## Mus musculus Klrb1c – Killer cell lectin-like receptor subfamily B member 1C

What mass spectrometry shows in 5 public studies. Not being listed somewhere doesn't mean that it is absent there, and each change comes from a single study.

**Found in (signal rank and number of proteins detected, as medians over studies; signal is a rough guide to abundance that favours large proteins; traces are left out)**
* natural killer cells | rank 1400 of 4600 (2 studies, 440 to 2400)
* sperm | rank 2500 of 4200 (1 study)
* blood myeloid cells | rank 3000 of 6000 (1 study)

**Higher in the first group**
* Dot1l knockout vs wild type — mouse CD8 T cells activated and expanded in culture for 8 days — quantified only in Dot1l KO (n=4)
* SGC-0946 vs DMSO — mouse CD8 T cells activated and expanded in culture for 8 days — 7.3-fold (n=4)